== Proteins co-purifying with TBK1 from cultured mouse cells ==

TBK1 is a kinase that activates interferon responses downstream of innate immune sensors and phosphorylates autophagy receptors such as optineurin; loss-of-function mutations in its gene are linked to amyotrophic lateral sclerosis. TBK1 was expressed as a bait in cultured mouse cells and affinity-purified, and co-purifying proteins were compared with pull-downs of GFP alone.

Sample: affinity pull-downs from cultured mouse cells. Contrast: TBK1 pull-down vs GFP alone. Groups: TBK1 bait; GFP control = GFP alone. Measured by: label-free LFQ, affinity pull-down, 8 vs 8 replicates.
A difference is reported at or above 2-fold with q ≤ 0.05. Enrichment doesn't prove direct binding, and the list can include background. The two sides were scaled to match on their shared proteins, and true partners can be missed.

Of 1031 proteins tested, 99 were enriched.

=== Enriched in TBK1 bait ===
Kif11: 5100×, 8/8 agree, q=3e-13; Txlna: 310×, 8/8 agree, q=4e-09; Tbk1: 290×, 4/4 agree, q=0.0002; Cct2: 31×, 8/8 agree, q=0.0002; Txlng: 19×, 8/8 agree, q=3e-07; Rplp1: 18×, 8/8 agree, q=7e-05; Hsp90ab1: 16×, 8/8 agree, q=6e-06; Cct6a: 16×, 8/8 agree, q=0.0002; Cct8: 12×, 8/8 agree, q=0.0006; Cct7: 10×, 8/8 agree, q=0.0001; Prpf19: 9.4×, 8/8 agree, q=3e-05; Cdc37: 7.6×, 8/8 agree, q=9e-06; Stub1: 7.1×, 8/8 agree, q=4e-06; Cct3: 7.1×, 8/8 agree, q=0.02.
Pcmt1: 6.5×, 4/4 agree, q=0.02; Hsp90aa1: 6×, 8/8 agree, q=0.002; Tubb2b: 5.6×, 7/7 agree, q=0.0002; Cct5: 5×, 8/8 agree, q=0.04; Hspa8: 4.9×, 8/8 agree, q=0.0002; Hspa5: 4.8×, 8/8 agree, q=0.0006; Stip1: 4.8×, 8/8 agree, q=4e-05; Lgals1: 4.7×, 8/8 agree, q=0.002; Atp5f1b: 4.7×, 8/8 agree, q=0.0007; Tuba4a: 4.5×, 8/8 agree, q=3e-06; Tuba1a/Tuba3a: 4.3×, 7/7 agree, q=0.004; Hspa4: 4.1×, 8/8 agree, q=4e-05; H2-D1: 4×, 8/8 agree, q=7e-05; Txnl1: 4×, 8/8 agree, q=0.0006.
Hdac10: 3.9×, 8/8 agree, q=0.0007; Pfdn1: 3.8×, 8/8 agree, q=0.03; Lrrc59: 3.7×, 8/8 agree, q=0.0002; Dsp: 3.7×, 6/7 agree, q=0.05; Tuba1b: 3.5×, 8/8 agree, q=4e-05; Gapdh: 3.4×, 8/8 agree, q=7e-05; Rps7: 3.2×, 8/8 agree, q=0.0003; Tcp1: 3.2×, 8/8 agree, q=0.02; Pcbp1: 3.2×, 8/8 agree, q=0.0007; Atp5f1a: 3×, 8/8 agree, q=0.002; Tubb3: 2.9×, 8/8 agree, q=0.0002; Nfu1: 2.8×, 8/8 agree, q=0.0008; Ppp2r1a: 2.8×, 8/8 agree, q=6e-05; Tubb4b: 2.8×, 8/8 agree, q=0.0002.
Apip: 2.8×, 6/6 agree, q=0.003; Rpsa: 2.7×, 8/8 agree, q=0.004; Pgam1: 2.7×, 8/8 agree, q=0.002; Nap1l1: 2.7×, 8/8 agree, q=0.02; Rpl23: 2.7×, 8/8 agree, q=0.02; Pdhb: 2.7×, 8/8 agree, q=0.003; Ccnd1: 2.6×, 6/6 agree, q=0.01; Cltc: 2.6×, 8/8 agree, q=0.003; Tpi1: 2.5×, 8/8 agree, q=0.0003; Farsa: 2.5×, 8/8 agree, q=0.02; Tpp2: 2.5×, 8/8 agree, q=0.002; Hsph1: 2.5×, 8/8 agree, q=0.0002; Tubb5: 2.5×, 8/8 agree, q=0.02; Tufm: 2.4×, 8/8 agree, q=0.002.
Hspd1: 2.4×, 8/8 agree, q=0.01; Ywhag: 2.4×, 7/8 agree, q=0.02; Sdha: 2.4×, 8/8 agree, q=0.001; Nudt5: 2.3×, 8/8 agree, q=0.0003; Uchl1: 2.3×, 8/8 agree, q=0.01; Kif5b: 2.3×, 8/8 agree, q=0.002; Eif4a1/Eif4a2: 2.3×, 7/7 agree, q=0.02; Ywhab: 2.3×, 8/8 agree, q=0.01; Psma5: 2.3×, 3/3 agree, q=0.04; Abcf2: 2.3×, 4/4 agree, q=0.03; Snrpa1: 2.3×, 8/8 agree, q=0.007; Gdap1l1: 2.3×, 8/8 agree, q=0.002; Psmd4: 2.3×, 4/4 agree, q=0.05; Slc25a4: 2.2×, 8/8 agree, q=0.02.
Eef2: 2.2×, 8/8 agree, q=0.001; Ppia: 2.2×, 8/8 agree, q=0.001; Pkm: 2.2×, 8/8 agree, q=0.002; Ywhaz: 2.2×, 8/8 agree, q=0.01; Slc25a5: 2.2×, 8/8 agree, q=0.02; Wars1: 2.1×, 8/8 agree, q=0.003; Vars1: 2.1×, 8/8 agree, q=0.009; Sec23ip: 2.1×, 6/6 agree, q=0.02; Psmd2: 2.1×, 4/4 agree, q=0.05; Rangap1: 2.1×, 8/8 agree, q=0.02; Rpl10a: 2.1×, 8/8 agree, q=0.0009; Kpnb1: 2.1×, 8/8 agree, q=0.004; Rps4x: 2.1×, 8/8 agree, q=0.03; Rps2: 2×, 8/8 agree, q=0.002.
Rpl22: 2×, 8/8 agree, q=0.04; Psma6: 2×, 8/8 agree, q=0.007; Mcm5: 2×, 8/8 agree, q=0.01; Cox17: 2×, 8/8 agree, q=0.03.

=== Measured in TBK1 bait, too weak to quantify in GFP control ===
Tbkbp1: 8/8 replicates; Azi2: 8/8 replicates; Tank: 8/8 replicates; Optn: 8/8 replicates; Xaf1: 8/8 replicates; Isg20: 8/8 replicates; Stx4: 8/8 replicates; Golga3: 8/8 replicates; Cmpk2: 8/8 replicates; Pmf1: 8/8 replicates; Isg15: 8/8 replicates.

The canonical TBK1 adaptors Tank, Azi2 (NAP1), Tbkbp1 (SINTBAD) and optineurin appear only with the bait, alongside the kinase chaperone pair Hsp90 and Cdc37. Several interferon-stimulated proteins (Isg15, Isg20, Xaf1, Cmpk2) are also detected only with TBK1, plausibly because the overexpressed kinase switched on an interferon response. Chaperonin CCT subunits and tubulins are enriched too, a signal also seen in tubulin bait pull-downs, so these may partly reflect general bait folding.